Nasal secretion proteins in human chronic rhinosinusitis without nasal polyps compared with controls

Nasal secretions from adults with chronic rhinosinusitis without nasal polyps were compared with those from people without the disease. Chronic rhinosinusitis is inflammation of the nose and paranasal sinuses that lasts for at least 12 weeks. Both groups include some people who had taken antibiotics in the preceding three months and others who had not, and this comparison does not separate them.

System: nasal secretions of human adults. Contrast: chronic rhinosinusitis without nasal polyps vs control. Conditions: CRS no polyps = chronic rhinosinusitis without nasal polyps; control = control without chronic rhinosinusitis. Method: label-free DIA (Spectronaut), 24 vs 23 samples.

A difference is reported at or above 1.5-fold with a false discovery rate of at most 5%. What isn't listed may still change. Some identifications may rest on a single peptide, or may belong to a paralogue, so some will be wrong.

Of 1614 proteins tested, 1 was higher and none lower in “CRS no polyps” than in “control”.

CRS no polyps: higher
Fibulin-1 (FBLN1): 2.4x.

Fibulin-1 is higher in patients without polyps. It is an extracellular matrix glycoprotein that also circulates in plasma, so more of it in the fluid could reflect matrix remodelling or more leakage of plasma into the secretions.